Acyl-coenzyme A thioesterase THEM5 (THEM5), Homo sapiens [Q8N1Q8]

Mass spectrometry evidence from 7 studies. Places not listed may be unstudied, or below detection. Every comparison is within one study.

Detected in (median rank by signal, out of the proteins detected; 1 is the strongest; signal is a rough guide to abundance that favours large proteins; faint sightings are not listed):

- skin	#1400 of 3700 (3 studies, 1200 to 2400)
- stratum corneum	#1600 of 3500 (1 study)
- exocrine pancreas	#2700 of 6700 (1 study)
- skin organoid epidermis	#4700 of 7100 (1 study)
- organotypic epidermis	#4600 of 6700 (1 study)
- pancreatic islets	#4800 of 6900 (1 study)

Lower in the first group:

- lesional vs non-lesional skin of psoriasis patients, in laser-microdissected inner epidermis (excluding stratum corneum) of human skin biopsies: 2.4× (n=8)
- lesional psoriasis skin vs healthy control skin, in laser-microdissected inner epidermis (excluding stratum corneum) of human skin biopsies: 2.6× (n=8)

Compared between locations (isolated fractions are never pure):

- islets vs exocrine tissue, non-pregnant, in Homo sapiens: 2.9× lower (n=6)